## SRP54 (Signal recognition particle 54 kDa protein) in Chlorocebus sabaeus

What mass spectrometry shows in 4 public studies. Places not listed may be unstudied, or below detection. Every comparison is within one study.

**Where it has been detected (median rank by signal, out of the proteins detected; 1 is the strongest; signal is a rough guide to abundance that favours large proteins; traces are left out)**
COS-7 cells — no. 1900 of 7900 (1 study)
Vero E6 cells (Chlorocebus sabaeus with Severe acute respiratory syndrome coronavirus 2) — no. 1500 of 4400 (3 studies, 690 to 2600)
Vero E6 cells — no. 2000 of 5100 (2 studies, 1600 to 2400)